CHLRE_15g644051v5 (MoxR domain-containing protein) in Chlamydomonas reinhardtii

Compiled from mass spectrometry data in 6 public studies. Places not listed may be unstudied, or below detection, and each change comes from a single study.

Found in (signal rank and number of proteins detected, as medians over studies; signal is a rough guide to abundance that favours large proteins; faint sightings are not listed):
cultured cells: rank 1100 of 3500 (5 studies, 260 to 6500)

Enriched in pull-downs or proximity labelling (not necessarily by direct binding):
anti-HA pull-downs of plastid ribosomes (uL5c-HA) from Chlamydomonas reinhardtii CC-1690 cells vs anti-HA pull-downs from Chlamydomonas reinhardtii CC-1690 cells without HA-tagged protein | uL5c-HA pull-down vs untagged control, both at 25 °C | quantified only in L5-HA 25C (n=3)
anti-HA pull-downs of plastid ribosomes (uL5c-HA) from Chlamydomonas reinhardtii CC-1690 cells vs anti-HA pull-downs from Chlamydomonas reinhardtii CC-1690 cells without HA-tagged protein | uL5c-HA pull-down vs untagged control, both after 180 min at 40 °C | quantified only in L5-HA 180 min heat (n=3)